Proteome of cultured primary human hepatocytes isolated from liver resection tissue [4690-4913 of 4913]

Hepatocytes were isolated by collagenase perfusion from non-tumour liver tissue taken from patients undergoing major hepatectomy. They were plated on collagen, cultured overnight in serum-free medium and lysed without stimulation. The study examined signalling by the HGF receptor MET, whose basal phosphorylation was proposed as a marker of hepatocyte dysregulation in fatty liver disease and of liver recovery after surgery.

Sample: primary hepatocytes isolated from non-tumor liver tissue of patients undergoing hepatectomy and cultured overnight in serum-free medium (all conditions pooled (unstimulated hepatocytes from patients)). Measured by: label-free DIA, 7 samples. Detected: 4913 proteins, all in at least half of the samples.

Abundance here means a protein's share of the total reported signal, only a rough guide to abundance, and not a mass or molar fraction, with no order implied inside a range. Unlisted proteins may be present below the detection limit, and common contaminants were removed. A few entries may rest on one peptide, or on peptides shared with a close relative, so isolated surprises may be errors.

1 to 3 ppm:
{"Gene": "ANKRD13A", "Name": "Ankyrin repeat domain-containing protein 13A"}
{"Gene": "ANO1", "Name": "Anoctamin"}
{"Gene": "ANXA8/ANXA8L1", "Name": "Annexin A8"}
{"Gene": "ARL15", "Name": "ADP-ribosylation factor-like protein 15"}
{"Gene": "ATG101", "Name": "Autophagy-related protein 101"}
{"Gene": "AVEN", "Name": "Cell death regulator Aven"}
{"Gene": "BMS1", "Name": "Ribosome biogenesis protein BMS1 homolog"}
{"Gene": "BORCS6", "Name": "BLOC-1-related complex subunit 6"}
{"Gene": "BPGM", "Name": "Bisphosphoglycerate mutase"}
{"Gene": "CADM1", "Name": "Cell adhesion molecule 1"}
{"Gene": "CDKN1B", "Name": "Cyclin-dependent kinase inhibitor 1B"}
{"Gene": "CDKN2AIPNL", "Name": "CDKN2AIP N-terminal-like protein"}
{"Gene": "CEP43", "Name": "Centrosomal protein 43"}
{"Gene": "CHAD", "Name": "Chondroadherin"}
{"Gene": "CLIC6", "Name": "Chloride intracellular channel protein 6"}
{"Gene": "CLNS1A", "Name": "Methylosome subunit pICln"}
{"Gene": "COG3", "Name": "Conserved oligomeric Golgi complex subunit 3"}
{"Gene": "DHX36", "Name": "ATP-dependent DNA/RNA helicase DHX36"}
{"Gene": "DNAJC10", "Name": "DnaJ homolog subfamily C member 10"}
{"Gene": "DOCK7", "Name": "Dedicator of cytokinesis protein 7"}
{"Gene": "EEF1AKMT2", "Name": "EEF1A lysine methyltransferase 2"}
{"Gene": "ERCC5", "Name": "DNA excision repair protein ERCC-5"}
{"Gene": "FAM241A", "Name": "Uncharacterized protein FAM241A"}
{"Gene": "FBXO7", "Name": "F-box only protein 7"}
{"Gene": "GRK2", "Name": "Beta-adrenergic receptor kinase 1"}
{"Gene": "HEATR1", "Name": "HEAT repeat-containing protein 1"}
{"Gene": "HEATR5B", "Name": "HEAT repeat-containing protein 5B"}
{"Gene": "HERPUD1", "Name": "Homocysteine-responsive endoplasmic reticulum-resident ubiquitin-like domain member 1 protein"}
{"Gene": "HLA-DPA1", "Name": "HLA class II histocompatibility antigen, DP alpha 1 chain"}
{"Gene": "INHBE", "Name": "Inhibin beta E chain"}
{"Gene": "INTS7", "Name": "Integrator complex subunit 7"}
{"Gene": "ITPRIP", "Name": "Inositol 1,4,5-trisphosphate receptor-interacting protein"}
{"Gene": "IWS1", "Name": "Protein IWS1 homolog"}
{"Gene": "KDM1A", "Name": "Lysine-specific histone demethylase 1A"}
{"Gene": "LRSAM1", "Name": "E3 ubiquitin-protein ligase LRSAM1"}
{"Gene": "LSP1", "Name": "Lymphocyte-specific protein 1"}
{"Gene": "MACO1", "Name": "Macoilin"}
{"Gene": "MBD3", "Name": "Methyl-CpG-binding domain protein 3"}
{"Gene": "MCM7", "Name": "DNA replication licensing factor MCM7"}
{"Gene": "METTL14", "Name": "N(6)-adenosine-methyltransferase non-catalytic subunit METTL14"}
{"Gene": "MTPAP", "Name": "Poly(A) RNA polymerase, mitochondrial"}
{"Gene": "NOL10", "Name": "Nucleolar protein 10"}
{"Gene": "NOP16", "Name": "Nucleolar protein 16"}
{"Gene": "NSMCE3", "Name": "Non-structural maintenance of chromosomes element 3 homolog"}
{"Gene": "NUP188", "Name": "Nucleoporin NUP188"}
{"Gene": "PCM1", "Name": "Pericentriolar material 1 protein"}
{"Gene": "PDRG1", "Name": "p53 and DNA damage-regulated protein 1"}
{"Gene": "PFKP", "Name": "ATP-dependent 6-phosphofructokinase, platelet type"}
{"Gene": "PLBD2", "Name": "Putative phospholipase B-like 2"}
{"Gene": "PPCDC", "Name": "Phosphopantothenoylcysteine decarboxylase"}
{"Gene": "PPP1R12C", "Name": "Protein phosphatase 1 regulatory subunit 12C"}
{"Gene": "PPP3R1", "Name": "Calcineurin subunit B type 1"}
{"Gene": "PRRC2B", "Name": "Protein PRRC2B"}
{"Gene": "RARS2", "Name": "Probable arginine--tRNA ligase, mitochondrial"}
{"Gene": "RBM7", "Name": "RNA-binding protein 7"}
{"Gene": "RCCD1", "Name": "RCC1 domain-containing protein 1"}
{"Gene": "RMND5A", "Name": "E3 ubiquitin-protein transferase RMND5A"}
{"Gene": "SAMD9", "Name": "Sterile alpha motif domain-containing protein 9"}
{"Gene": "SERPINA7", "Name": "Thyroxine-binding globulin"}
{"Gene": "SETD1A", "Name": "Histone-lysine N-methyltransferase SETD1A"}
{"Gene": "SIRPA/SIRPB1", "Name": "Tyrosine-protein phosphatase non-receptor type substrate 1"}
{"Gene": "SLTM", "Name": "SAFB-like transcription modulator"}
{"Gene": "SORL1", "Name": "Sortilin-related receptor"}
{"Gene": "SPARC", "Name": "SPARC"}
{"Gene": "STX3", "Name": "Syntaxin-3"}
{"Gene": "TBC1D13", "Name": "TBC1 domain family member 13"}
{"Gene": "TMEM175", "Name": "Endosomal/lysosomal proton channel TMEM175"}
{"Gene": "TMEM209", "Name": "Transmembrane protein 209"}
{"Gene": "TMEM86B", "Name": "Lysoplasmalogenase TMEM86B"}
{"Gene": "TMF1", "Name": "TATA element modulatory factor"}
{"Gene": "TRAFD1", "Name": "TRAF-type zinc finger domain-containing protein 1"}
{"Gene": "TRAPPC10", "Name": "Trafficking protein particle complex subunit 10"}
{"Gene": "TRIO", "Name": "Triple functional domain protein"}
{"Gene": "TRMT1L", "Name": "tRNA (guanine(27)-N(2))-dimethyltransferase"}
{"Gene": "TTC17", "Name": "Tetratricopeptide repeat protein 17"}
{"Gene": "UBR5", "Name": "E3 ubiquitin-protein ligase UBR5"}
{"Gene": "UTP3", "Name": "Something about silencing protein 10"}
{"Gene": "ZNHIT2", "Name": "Zinc finger HIT domain-containing protein 2"}

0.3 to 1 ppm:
{"Gene": "ACSM1", "Protein": "Acyl-coenzyme A synthetase ACSM1, mitochondrial"}
{"Gene": "AMOTL2", "Protein": "Angiomotin-like protein 2"}
{"Gene": "APOC4", "Protein": "Apolipoprotein C-IV"}
{"Gene": "ARHGEF35/ARHGEF5", "Protein": "Rho guanine nucleotide exchange factor 35"}
{"Gene": "ATP13A3", "Protein": "Polyamine-transporting ATPase 13A3"}
{"Gene": "ATP2B4", "Protein": "Plasma membrane calcium-transporting ATPase 4"}
{"Gene": "BCL3", "Protein": "B-cell lymphoma 3 protein"}
{"Gene": "BRAT1", "Protein": "Integrator complex assembly factor BRAT1"}
{"Gene": "C17orf75", "Protein": "Protein Njmu-R1"}
{"Gene": "C1D", "Protein": "Nuclear nucleic acid-binding protein C1D"}
{"Gene": "C1GALT1C1", "Protein": "C1GALT1-specific chaperone 1"}
{"Gene": "C5orf22", "Protein": "UPF0489 protein C5orf22"}
{"Gene": "C6orf136", "Protein": "Uncharacterized protein C6orf136"}
{"Gene": "CBLC", "Protein": "E3 ubiquitin-protein ligase CBL-C"}
{"Gene": "CCNK", "Protein": "Cyclin-K"}
{"Gene": "CDC42EP4", "Protein": "Cdc42 effector protein 4"}
{"Gene": "CDK18", "Protein": "Cyclin-dependent kinase 18"}
{"Gene": "CDKN1A", "Protein": "Cyclin-dependent kinase inhibitor 1"}
{"Gene": "CDKN2A/CDKN2B", "Protein": "Cyclin-dependent kinase inhibitor 2A"}
{"Gene": "CLEC4M/CD209", "Protein": "C-type lectin domain family 4 member M"}
{"Gene": "CLTRN", "Protein": "Collectrin"}
{"Gene": "COL2A1", "Protein": "Collagen alpha-1(II) chain"}
{"Gene": "CPNE6", "Protein": "Copine-6"}
{"Gene": "CRISP3", "Protein": "Cysteine-rich secretory protein 3"}
{"Gene": "CRYAB", "Protein": "Alpha-crystallin B chain"}
{"Gene": "CUX1", "Protein": "Homeobox protein cut-like 1"}
{"Gene": "CWC27", "Protein": "Spliceosome-associated protein CWC27 homolog"}
{"Gene": "DAP", "Protein": "Death-associated protein 1"}
{"Gene": "DAXX", "Protein": "Death domain-associated protein 6"}
{"Gene": "DHX38", "Protein": "Pre-mRNA-splicing factor ATP-dependent RNA helicase PRP16"}
{"Gene": "DNAJC17", "Protein": "DnaJ homolog subfamily C member 17"}
{"Gene": "DNAJC21", "Protein": "DnaJ homolog subfamily C member 21"}
{"Gene": "DNAJC5", "Protein": "DnaJ homolog subfamily C member 5"}
{"Gene": "DRAP1", "Protein": "Dr1-associated corepressor"}
{"Gene": "EHBP1L1", "Protein": "EH domain-binding protein 1-like protein 1"}
{"Gene": "EHD2", "Protein": "EH domain-containing protein 2"}
{"Gene": "EVL", "Protein": "Ena/VASP-like protein"}
{"Gene": "FAM83G", "Protein": "Protein FAM83G"}
{"Gene": "GATC", "Protein": "Glutamyl-tRNA(Gln) amidotransferase subunit C, mitochondrial"}
{"Gene": "GDPGP1", "Protein": "GDP-D-glucose phosphorylase 1"}
{"Gene": "GOLGA4", "Protein": "Golgin subfamily A member 4"}
{"Gene": "HLCS", "Protein": "Biotin--protein ligase"}
{"Gene": "HMGA1", "Protein": "High mobility group protein HMG-I/HMG-Y"}
{"Gene": "IGFALS", "Protein": "Insulin-like growth factor-binding protein complex acid labile subunit"}
{"Gene": "IGHG4", "Protein": "Immunoglobulin heavy constant gamma 4"}
{"Gene": "INTS12", "Protein": "Integrator complex subunit 12"}
{"Gene": "IRAK1", "Protein": "Interleukin-1 receptor-associated kinase 1"}
{"Gene": "KCTD10", "Protein": "BTB/POZ domain-containing adapter for CUL3-mediated RhoA degradation protein 3"}
{"Gene": "LOXL4", "Protein": "Lysyl oxidase homolog 4"}
{"Gene": "MAGED2", "Protein": "Melanoma-associated antigen D2"}
{"Gene": "MAN1B1", "Protein": "Endoplasmic reticulum mannosyl-oligosaccharide 1,2-alpha-mannosidase"}
{"Gene": "MANBAL", "Protein": "Protein MANBAL"}
{"Gene": "MED15", "Protein": "Mediator of RNA polymerase II transcription subunit 15"}
{"Gene": "MEPCE", "Protein": "7SK snRNA methylphosphate capping enzyme"}
{"Gene": "MFSD9", "Protein": "Major facilitator superfamily domain-containing protein 9"}
{"Gene": "MGME1", "Protein": "Mitochondrial genome maintenance exonuclease 1"}
{"Gene": "MGRN1", "Protein": "E3 ubiquitin-protein ligase MGRN1"}
{"Gene": "MMP8", "Protein": "Neutrophil collagenase"}
{"Gene": "MRPL20", "Protein": "Large ribosomal subunit protein bL20m"}
{"Gene": "MT1L", "Protein": "Metallothionein-1L"}
{"Gene": "MT1M", "Protein": "Metallothionein-1M"}
{"Gene": "NCCRP1", "Protein": "F-box only protein 50"}
{"Gene": "NCOR1", "Protein": "Nuclear receptor corepressor 1"}
{"Gene": "NEBL", "Protein": "Nebulette"}
{"Gene": "NFYA", "Protein": "Nuclear transcription factor Y subunit alpha"}
{"Gene": "NOP9", "Protein": "Nucleolar protein 9"}
{"Gene": "NTAN1", "Protein": "Protein N-terminal asparagine amidohydrolase"}
{"Gene": "NUP205", "Protein": "Nuclear pore complex protein Nup205"}
{"Gene": "PADI4", "Protein": "Protein-arginine deiminase type-4"}
{"Gene": "PEX10", "Protein": "Peroxisome biogenesis factor 10"}
{"Gene": "PGLYRP1", "Protein": "Peptidoglycan recognition protein 1"}
{"Gene": "PHAF1", "Protein": "Phagosome assembly factor 1"}
{"Gene": "PHF3", "Protein": "PHD finger protein 3"}
{"Gene": "PHF6", "Protein": "PHD finger protein 6"}
{"Gene": "PJA2", "Protein": "E3 ubiquitin-protein ligase Praja-2"}
{"Gene": "PLD1", "Protein": "Phospholipase D1"}
{"Gene": "PLEKHA1", "Protein": "Pleckstrin homology domain-containing family A member 1"}
{"Gene": "POLR3A", "Protein": "DNA-directed RNA polymerase III subunit RPC1"}
{"Gene": "POP1", "Protein": "Ribonucleases P/MRP protein subunit POP1"}
{"Gene": "POP4", "Protein": "Ribonuclease P protein subunit p29"}
{"Gene": "PPP1R3B", "Protein": "Protein phosphatase 1 regulatory subunit 3B"}
{"Gene": "PPTC7", "Protein": "Protein phosphatase PTC7 homolog"}
{"Gene": "PRG4", "Protein": "Proteoglycan 4"}
{"Gene": "PTPN18", "Protein": "Tyrosine-protein phosphatase non-receptor type 18"}
{"Gene": "RBM33", "Protein": "RNA-binding protein 33"}
{"Gene": "REL", "Protein": "Proto-oncogene c-Rel"}
{"Gene": "REPIN1", "Protein": "DNA-binding protein REPIN1"}
{"Gene": "RNF123", "Protein": "E3 ubiquitin-protein ligase RNF123"}
{"Gene": "RRAD", "Protein": "GTP-binding protein RAD"}
{"Gene": "SCGN", "Protein": "Secretagogin"}
{"Gene": "SCRN1", "Protein": "Secernin-1"}
{"Gene": "SFT2D2", "Protein": "Vesicle transport protein SFT2B"}
{"Gene": "SGK2", "Protein": "Serine/threonine-protein kinase Sgk2"}
{"Gene": "SIL1", "Protein": "Nucleotide exchange factor SIL1"}
{"Gene": "SIN3A", "Protein": "Paired amphipathic helix protein Sin3a"}
{"Gene": "SLC35D2", "Protein": "Nucleotide sugar transporter SLC35D2"}
{"Gene": "SLC39A9", "Protein": "Zinc transporter ZIP9"}
{"Gene": "SLC9A8", "Protein": "Sodium/hydrogen exchanger 8"}
{"Gene": "SMIM13", "Protein": "Small integral membrane protein 13"}
{"Gene": "SMPD4", "Protein": "Sphingomyelin phosphodiesterase 4"}
{"Gene": "SMYD2", "Protein": "N-lysine methyltransferase SMYD2"}
{"Gene": "SP1", "Protein": "Transcription factor Sp1"}
{"Gene": "SP110", "Protein": "Sp110 nuclear body protein"}
{"Gene": "SP3", "Protein": "Transcription factor Sp3"}
{"Gene": "SRR", "Protein": "Serine racemase"}
{"Gene": "ST7", "Protein": "Suppressor of tumorigenicity 7 protein"}
{"Gene": "SYF2", "Protein": "Pre-mRNA-splicing factor SYF2"}
{"Gene": "TAB2", "Protein": "TGF-beta-activated kinase 1 and MAP3K7-binding protein 2"}
{"Gene": "TBL3", "Protein": "Transducin beta-like protein 3"}
{"Gene": "TCEAL4", "Protein": "Transcription elongation factor A protein-like 4"}
{"Gene": "TGFB2", "Protein": "Transforming growth factor beta-2 proprotein"}
{"Gene": "TMEM141", "Protein": "Transmembrane protein 141"}
{"Gene": "TMEM186", "Protein": "Transmembrane protein 186"}
{"Gene": "TNFRSF10B", "Protein": "Tumor necrosis factor receptor superfamily member 10B"}
{"Gene": "TNIP1", "Protein": "TNFAIP3-interacting protein 1"}
{"Gene": "TRAF2", "Protein": "TNF receptor-associated factor 2"}
{"Gene": "TRIM5", "Protein": "Tripartite motif-containing protein 5"}
{"Gene": "TRMT6", "Protein": "tRNA (adenine(58)-N(1))-methyltransferase non-catalytic subunit TRM6"}
{"Gene": "TSC22D2", "Protein": "TSC22 domain family protein 2"}
{"Gene": "TSPAN31", "Protein": "Tetraspanin-31"}
{"Gene": "UACA", "Protein": "Uveal autoantigen with coiled-coil domains and ankyrin repeats"}
{"Gene": "UBE2E2", "Protein": "Ubiquitin-conjugating enzyme E2 E2"}
{"Gene": "UBP1", "Protein": "Upstream-binding protein 1"}
{"Gene": "UCHL1", "Protein": "Ubiquitin carboxyl-terminal hydrolase isozyme L1"}
{"Gene": "UEVLD", "Protein": "Ubiquitin-conjugating enzyme E2 variant 3"}
{"Gene": "UQCC6", "Protein": "Ubiquinol-cytochrome c reductase complex assembly factor 6"}
{"Gene": "UTP18", "Protein": "U3 small nucleolar RNA-associated protein 18 homolog"}
{"Gene": "VWF", "Protein": "von Willebrand factor"}
{"Gene": "WASF3", "Protein": "Actin-binding protein WASF3"}
{"Gene": "WDR33", "Protein": "pre-mRNA 3' end processing protein WDR33"}
{"Gene": "WDR74", "Protein": "WD repeat-containing protein 74"}
{"Gene": "XIAP", "Protein": "E3 ubiquitin-protein ligase XIAP"}
{"Gene": "YTHDC1", "Protein": "YTH domain-containing protein 1"}
{"Gene": "YTHDF1", "Protein": "YTH domain-containing family protein 1"}
{"Gene": "ZC3H4", "Protein": "Zinc finger CCCH domain-containing protein 4"}
{"Gene": "ZNF22", "Protein": "Zinc finger protein 22"}
{"Gene": "ZNF511", "Protein": "Zinc finger protein 511"}
{"Gene": "ZNF787", "Protein": "Zinc finger protein 787"}

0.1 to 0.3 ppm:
{"Gene name": "ANKHD1", "Description": "Ankyrin repeat and KH domain-containing protein 1"}
{"Gene name": "ANKRD16", "Description": "Ankyrin repeat domain-containing protein 16"}
{"Gene name": "DSC2/DSC3", "Description": "Desmocollin-2"}
{"Gene name": "KLHDC10", "Description": "Kelch domain-containing protein 10"}
{"Gene name": "MARK3", "Description": "MAP/microtubule affinity-regulating kinase 3"}
{"Gene name": "NRDE2", "Description": "Nuclear exosome regulator NRDE2"}
{"Gene name": "SLC35A1", "Description": "CMP-sialic acid transporter"}
{"Gene name": "TRMT10A", "Description": "tRNA methyltransferase 10 homolog A"}